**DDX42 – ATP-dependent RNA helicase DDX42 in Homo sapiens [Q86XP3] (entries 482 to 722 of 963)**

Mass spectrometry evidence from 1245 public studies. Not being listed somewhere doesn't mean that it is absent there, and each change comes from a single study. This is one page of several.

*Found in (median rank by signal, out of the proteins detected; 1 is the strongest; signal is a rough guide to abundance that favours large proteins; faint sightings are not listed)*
- melanoma: no. 1800 of 7300 (3 studies, 1100 to 2000)
- SCC61 cells: no. 1200 of 3300 (1 study)
- enteroids: no. 1600 of 6300 (1 study)
- OMM2.3 cells: no. 1200 of 3300 (1 study)
- bronchial epithelial cells: no. 1400 of 4600 (2 studies, 1300 to 1500)
- hematopoietic stem cells: no. 1200 of 3500 (1 study)
- honeycomb cyst airway: no. 1200 of 3500 (1 study)
- SQ20B cells: no. 1200 of 3200 (1 study)
- HSMM-C3 cells: no. 1400 of 4100 (1 study)
- activated CD4+ T cells: no. 1200 of 3400 (1 study)
- stem cell-derived cardiomyocyte aggregates: no. 1300 of 4000 (1 study)
- mature monocyte-derived dendritic cells (Homo sapiens with human herpesvirus 1): no. 1300 of 3800 (1 study)
- PC-3 and PC-3M cells: no. 1100 of 2600 (1 study)
- SaOS-2 cells: no. 1600 of 5400 (2 studies, 400 to 2700)
- OV81.2 cells: no. 1800 of 7200 (1 study)
- lung tumor: no. 1500 of 4700 (5 studies, 920 to 3100)
- SK-MEL-239 cells: no. 1500 of 4700 (1 study)
- DKFZ-BT66 cells: no. 1600 of 5700 (1 study)
- induced regulatory T cells: no. 1300 of 3500 (1 study)
- HPDE cells: no. 1100 of 2500 (1 study)
- iPSC-derived neurons: no. 1800 of 6800 (6 studies, 660 to 3200)
- breast: no. 1700 of 5900 (3 studies, 770 to 2400)
- SK-HEP-1 cells: no. 1300 of 3600 (1 study)
- organotypic epidermis: no. 1800 of 6700 (1 study)
- liver metastasis: no. 1800 of 7000 (1 study)
- HCT-15 cells: no. 1700 of 5900 (2 studies, 1100 to 2300)
- IMR-90 cells: no. 1900 of 7500 (1 study)
- NCI-H2030 cells: no. 1600 of 5600 (2 studies, 1500 to 1800)
- iPSC-derived midbrain dopaminergic neurons: no. 1800 of 6800 (2 studies, 1200 to 2400)
- iPSC-derived dopaminergic neurons: no. 2100 of 8800 (1 study)
- articular chondrocytes: no. 1900 of 7200 (1 study)
- glioblastoma cells: no. 1800 of 6400 (5 studies, 430 to 2400)
- BE(2)-C cells: no. 1600 of 5400 (2 studies, 1600 to 1700)
- metastatic pancreatic ductal adenocarcinoma tumor: no. 1900 of 7000 (1 study)
- NCM460 cells: no. 820 of 1300 (1 study)
- mature monocyte-derived dendritic cells: no. 1400 of 3800 (1 study)
- blastocyst: no. 1700 of 5800 (1 study)
- teratoma: no. 1300 of 3400 (1 study)
- MKN cells: no. 1100 of 2200 (1 study)
- SF188 cells: no. 1200 of 2800 (1 study)
- Capan-2 cells: no. 1100 of 2400 (3 studies, 1100 to 1400)
- thymus: no. 1200 of 3100 (1 study)
- ECRF24 cells: no. 1300 of 3300 (1 study)
- N/TERT keratinocytes: no. 1500 of 4700 (1 study)
- H4 neuroglioma cells: no. 1300 of 3500 (1 study)
- U251 cells: no. 1700 of 5400 (3 studies, 1400 to 1700)
- iPSC-derived macrophages: no. 1700 of 5300 (3 studies, 800 to 1800)
- OVCAR-8 cells: no. 1800 of 6300 (2 studies, 1100 to 2500)
- HMy2.C1R cells: no. 2000 of 7700 (1 study)
- 786-O cells: no. 990 of 1900 (2 studies, 990 to 1000)
- HFE cells: no. 940 of 1700 (1 study)
- RPE1 cells: no. 1400 of 3800 (4 studies, 830 to 1700)
- monocyte-derived mature dendritic cells (Homo sapiens with Human alphaherpesvirus 1): no. 1400 of 3900 (1 study)
- trophoblast stem cells: no. 1700 of 5200 (2 studies, 1600 to 1700)
- myoblasts: no. 1300 of 3400 (1 study)
- olfactory neuroepithelial cells: no. 1200 of 2900 (1 study)
- colorectal adenoma: no. 1700 of 5200 (2 studies, 1200 to 2100)
- keratinocytes: no. 1500 of 4100 (6 studies, 1200 to 2300)
- epithelial cells: no. 1200 of 2900 (1 study)
- mature monocyte-derived dendritic cells (Homo sapiens with human herpesvirus 2): no. 1400 of 3800 (1 study)
- meibomian gland carcinoma cells: no. 1400 of 3800 (1 study)
- NCI-H660 cells: no. 2300 of 9500 (1 study)
- RH36 cells: no. 1500 of 4300 (1 study)
- UMRC-2 cells: no. 1200 of 2400 (1 study)
- nasal epithelium ALI culture: no. 1600 of 4300 (1 study)
- white matter: no. 2000 of 6900 (1 study)
- bone marrow leukemic blasts: no. 1100 of 2200 (1 study)
- SiHa cells (Homo sapiens with Human papillomavirus type 16): no. 1500 of 3900 (1 study)
- synovial fibroblasts: no. 1800 of 6000 (1 study)
- induced hepatocytes: no. 1800 of 5900 (1 study)
- dermal fibroblasts: no. 1800 of 5300 (10 studies, middle half 1600 to 1900)
- glioblastoma stem cells: no. 1300 of 2900 (2 studies, 1100 to 1500)
- lung airway cells: no. 920 of 1500 (1 study)
- exocrine pancreas parenchyma: no. 1800 of 5900 (1 study)
- imBMEP-A cells: no. 1400 of 3500 (1 study)
- monocyte-derived mature dendritic cells (Homo sapiens with Human alphaherpesvirus 2): no. 1500 of 3900 (1 study)
- hepatocyte spheroids: no. 1400 of 3200 (1 study)
- iPSC-derived cardioids: no. 1600 of 4600 (1 study)
- myoblasts (Homo sapiens with Zika virus): no. 1400 of 3300 (1 study)
- prefrontal cortex: no. 2200 of 8500 (1 study)
- nasal epithelium ALI culture (Homo sapiens with Severe acute respiratory syndrome coronavirus 2): no. 1600 of 4300 (1 study)
- ReN-derived astrocytes: no. 1200 of 2300 (1 study)
- low-grade serous ovarian cancer cells: no. 1400 of 3400 (1 study)
- lung: no. 1800 of 5300 (6 studies, 860 to 2300)
- monocyte-derived mature dendritic cells: no. 1500 of 3900 (1 study)
- BT-20 cells: no. 1900 of 6000 (2 studies, 1200 to 2600)
- oral squamous cell carcinoma: no. 1700 of 4600 (1 study)
- epidermis: no. 1200 of 2400 (2 studies, 1200 to 1300)
- OE33 cells: no. 1700 of 4600 (2 studies, 1400 to 2000)
- Huh-7 Lunet cells: no. 1300 of 2700 (1 study)
- colorectal cancer organoids: no. 2000 of 6300 (2 studies, 1200 to 2800)
- intermediate monocytes: no. 1600 of 4100 (1 study)
- QH cells: no. 1500 of 3500 (1 study)
- SNU-387 cells: no. 2000 of 6300 (2 studies, 1400 to 2500)
- SCaBER cells: no. 1800 of 5400 (1 study)
- AMO-1 cells: no. 1600 of 3900 (2 studies, 1500 to 1700)
- KGN cells: no. 1600 of 4100 (3 studies, 1600 to 1700)
- glioblastoma tumor: no. 1400 of 3100 (1 study)
- skin-derived mast cells: no. 1600 of 4100 (1 study)
- granulosa cells: no. 1800 of 5200 (2 studies, 1700 to 1900)
- epidermis of skin equivalent: no. 1600 of 3700 (1 study)
- Tig120 fibroblasts: no. 1500 of 3500 (1 study)
- hepatic stellate cells: no. 2100 of 6400 (1 study)
- Huh7 xenograft tumor (Homo sapiens with Mus musculus): no. 1700 of 4400 (1 study)
- brain organoids (Homo sapiens with Oropouche virus): no. 1900 of 5200 (1 study)
- H1944 cells: no. 1300 of 2700 (1 study)
- thyroid gland: no. 1700 of 4100 (2 studies, 1600 to 1800)
- cartilage chondrocytes: no. 1500 of 3100 (1 study)
- AML blasts: no. 2000 of 5800 (2 studies, 780 to 3200)
- colorectal tumor: no. 1900 of 5100 (4 studies, 1300 to 2700)
- microglia: no. 2300 of 7200 (1 study)
- H1688 cells: no. 1200 of 2200 (1 study)
- SK-N-BE(2)-C cells: no. 1800 of 4700 (1 study)
- skin fibroblasts: no. 1700 of 4100 (9 studies, middle half 1200 to 1900)
- CD4+ CAR-T cells: no. 1900 of 5100 (1 study)
- RMG-1 cells: no. 1300 of 2500 (1 study)
- SU-DIPGXIII cells: no. 1400 of 2600 (1 study)
- pheochromocytoma cells: no. 1600 of 3600 (1 study)
- kidney cortex: no. 1600 of 3600 (2 studies, 480 to 2700)
- OMM2.5 cells: no. 1600 of 3400 (1 study)
- internal thoracic artery endothelial cells: no. 1500 of 3000 (1 study)
- C1R cells: no. 1300 of 2200 (1 study)
- Hs 766T cells: no. 1300 of 2400 (2 studies, 1200 to 1400)
- skin mast cells: no. 1500 of 2900 (1 study)
- prostate tumor orthograft (Homo sapiens with Mus musculus): no. 1500 of 3000 (1 study)
- pancreatic islets: no. 1800 of 4700 (3 studies, 1700 to 1900)
- macrophages: no. 1600 of 3600 (2 studies, 1600 to 1700)
- choroid plexus organoids: no. 2200 of 6300 (1 study)
- pleura: no. 2000 of 5500 (1 study)
- urinary bladder: no. 1800 of 4600 (1 study)
- H292 cells: no. 1100 of 1700 (1 study)
- skin organoid epidermis: no. 2300 of 7100 (1 study)
- skin: no. 1800 of 4200 (6 studies, 810 to 2500)
- H226 cells: no. 1500 of 3100 (1 study)
- bone marrow mesenchymal stromal cells: no. 1900 of 4800 (2 studies, 1900 to 2000)
- LN-18 cells: no. 1300 of 2300 (1 study)
- frontal lobe: no. 1500 of 3000 (1 study)
- THP-1 cells (Homo sapiens with Mycobacterium marinum): no. 1600 of 3100 (1 study)
- CFPAC-1 cells: no. 1300 of 2200 (2 studies, 1200 to 1400)
- melanoma tumor: no. 1500 of 2700 (1 study)
- LNCaP-abl cells: no. 1200 of 1900 (1 study)
- PEO1 cells: no. 2300 of 6300 (1 study)
- adrenal gland: no. 2400 of 6900 (2 studies, 1500 to 3200)
- lung microvascular endothelial cells: no. 1900 of 4600 (1 study)
- colon goblet cells: no. 2300 of 6800 (1 study)
- pancreatic stellate cells: no. 1900 of 4200 (1 study)
- CD8+ T cell clones: no. 1500 of 2800 (1 study)
- PANC-1 and stellate cell co-culture: no. 1400 of 2200 (1 study)
- foreskin fibroblasts: no. 1600 of 3000 (3 studies, 1400 to 1600)
- BJ fibroblasts: no. 1400 of 2500 (1 study)
- HMEC-1 cells: no. 1700 of 3300 (1 study)
- pancreatic stroma: no. 2100 of 5300 (1 study)
- paraganglioma: no. 1700 of 3500 (1 study)
- iPSC-derived retinal pigment epithelium: no. 2600 of 7600 (1 study)
- OE19 cells: no. 1700 of 3200 (1 study)
- kidney: no. 2000 of 4500 (3 studies, 1500 to 2300)
- limbal epithelial stem cells: no. 1900 of 4100 (1 study)
- intestinal epithelial cell monolayers: no. 2200 of 5500 (1 study)
- H1975 cells: no. 1600 of 3000 (1 study)
- BxPC-3 cells: no. 1700 of 3300 (3 studies, 900 to 1700)
- gingival fibroblasts (Homo sapiens with Human alphaherpesvirus 1): no. 2200 of 5200 (1 study)
- patient-derived glioblastoma cells: no. 1900 of 4100 (1 study)
- cardiac fibroblasts: no. 1500 of 2400 (1 study)
- monocyte-derived macrophages: no. 2300 of 5800 (5 studies, 1800 to 2600)
- endometrium: no. 1900 of 4000 (1 study)
- jejunal enteroids: no. 2500 of 6700 (1 study)
- intrahepatic cholangiocarcinoma cell lines: no. 1600 of 2700 (1 study)
- neutrophils: no. 1700 of 3100 (4 studies, 1400 to 2200)
- patient-derived tumoroids: no. 2500 of 6600 (1 study)
- HGEK-16 gingival keratinocytes (Homo sapiens with Aggregatibacter actinomycetemcomitans): no. 1800 of 3300 (1 study)
- CuFi-5 cells: no. 1900 of 3700 (1 study)
- skull: no. 2000 of 4200 (2 studies, 1600 to 2400)
- stem cell-derived islets: no. 2100 of 4700 (1 study)
- cultured adipocytes: no. 2400 of 6000 (1 study)
- jejunal mucosa: no. 2500 of 6400 (1 study)
- MUTZ-3 cells: no. 2000 of 4200 (1 study)
- metastatic tumor: no. 1400 of 2100 (1 study)
- 3D bone model: no. 1800 of 3300 (1 study)
- liver spheroids: no. 2400 of 5900 (1 study)
- BT40 cells: no. 2200 of 4600 (1 study)
- brain: no. 2300 of 5100 (3 studies, 2200 to 2400)
- small airway: no. 1600 of 2600 (1 study)
- craniopharyngioma: no. 1900 of 3600 (1 study)
- HGEK-16 gingival keratinocytes: no. 1800 of 3100 (1 study)
- blood neutrophils: no. 2000 of 4000 (7 studies, 1400 to 2300)
- colon: no. 2100 of 4400 (6 studies, 1000 to 2600)
- C3A cells: no. 1900 of 3400 (1 study)
- HFF-1 cells (Homo sapiens with Monkeypox virus): no. 1800 of 3000 (1 study)
- HGEK-16 gingival keratinocytes (Homo sapiens with Aggregatibacter aphrophilus): no. 1900 of 3300 (1 study)
- bone marrow mesenchymal progenitor cells: no. 2000 of 3500 (1 study)
- LGG275 astrocytoma cells: no. 2400 of 5300 (1 study)
- jejunal enterocytes: no. 2600 of 6200 (1 study)
- placental villi: no. 1900 of 3200 (1 study)
- tonsil: no. 2400 of 5000 (1 study)
- placental villi (Homo sapiens with Zika virus): no. 1900 of 3200 (1 study)
- pelvis: no. 2500 of 5400 (1 study)
- HGEK-16 gingival keratinocytes (Homo sapiens with Aggregatibacter aphrophilus with Aggregatibacter actinomycetemcomitans): no. 1900 of 3300 (1 study)
- olfactory mucosa: no. 1900 of 3300 (1 study)
- myotubes: no. 2400 of 4800 (1 study)
- retinal pigment epithelium: no. 2900 of 7100 (1 study)
- alveolar type 2 epithelial cells: no. 1700 of 2600 (1 study)
- temporal cortex: no. 2200 of 4300 (1 study)
- vertebra: no. 2600 of 5700 (1 study)
- coronary artery smooth muscle cells: no. 2100 of 3600 (2 studies, 1900 to 2200)
- colon mucosa: no. 2300 of 4200 (3 studies, 1900 to 2400)
- hippocampal graft (Homo sapiens with Mus musculus): no. 3100 of 7600 (1 study)
- right atrium: no. 2500 of 5200 (2 studies, 1900 to 3200)
- HCC1937 cells: no. 2200 of 4100 (1 study)
- cytotrophoblast progenitor cells: no. 1900 of 2900 (1 study)
- adipose tissue mast cells: no. 1900 of 3000 (1 study)
- primary hepatocytes: no. 2600 of 5400 (2 studies, 2400 to 2900)
- adipose-derived stem cells: no. 2000 of 3100 (1 study)
- subcutaneous adipose tissue: no. 2300 of 3900 (2 studies, 870 to 3600)
- cardiac organoids: no. 2600 of 5200 (2 studies, 2500 to 2700)
- cerebellum: no. 2200 of 3600 (2 studies, 1700 to 2700)
- meninges: no. 2100 of 3100 (1 study)
- ileum: no. 2200 of 3500 (1 study)
- hepatic progenitor cells: no. 2200 of 3400 (1 study)
- perirhinal cortex: no. 2600 of 4900 (1 study)
- nasal mucosa: no. 2400 of 4000 (1 study)
- intestinal organoid monolayers (Homo sapiens with microbial community): no. 3000 of 6300 (1 study)
- vertebra bone marrow: no. 2800 of 5400 (1 study)
- liver: no. 2700 of 4800 (14 studies, middle half 2300 to 2900)
- entorhinal cortex: no. 2700 of 4800 (1 study)
- pelvis bone marrow: no. 2900 of 5500 (1 study)
- hepatocytes: no. 2500 of 4100 (5 studies, 1600 to 2700)
- valve interstitial cells: no. 3500 of 7600 (1 study)
- MDA-MB-415 cells: no. 2600 of 4000 (1 study)
- CA1 region of hippocampus: no. 3000 of 5300 (1 study)
- carotid atherosclerotic plaque: no. 2800 of 4400 (1 study)
- cerebral cortex: no. 3200 of 5600 (3 studies, 2800 to 3400)
- thoracic aorta: no. 3700 of 6800 (1 study)
- left atrium: no. 3300 of 5300 (1 study)
- anterior lens capsule: no. 3400 of 5500 (1 study)
- bile duct: no. 3100 of 4600 (1 study)
- hippocampus: no. 3400 of 5300 (1 study)
- left ventricle: no. 3900 of 6200 (3 studies, 3400 to 4300)
- myocardium: no. 3900 of 6000 (1 study)

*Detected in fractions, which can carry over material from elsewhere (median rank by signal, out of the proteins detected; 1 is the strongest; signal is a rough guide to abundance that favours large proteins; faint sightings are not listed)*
- Huh7 cells, nucleus: no. 180 of 4200 (1 study)
- HL-60 cells, nucleus: no. 130 of 1300 (1 study)
- fibroblasts, nucleus: no. 310 of 6600 (1 study)